Title: Dhh Desert hedgehog protein, Mus musculus

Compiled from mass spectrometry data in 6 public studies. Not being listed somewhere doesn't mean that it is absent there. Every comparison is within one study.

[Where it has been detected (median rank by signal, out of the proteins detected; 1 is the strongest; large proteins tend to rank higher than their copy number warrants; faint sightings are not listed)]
sciatic nerve [no. 3100 of 6700 (4 studies, 2500 to 3900)]
dorsal root ganglion [no. 4800 of 7600 (2 studies, 3200 to 6400)]

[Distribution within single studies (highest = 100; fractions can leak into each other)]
sciatic nerve 100, dorsal root ganglion 36

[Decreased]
spared nerve injury vs sham surgery, 14 days after [sciatic nerve of 4-week-old male mice]: 1.6x (n=6)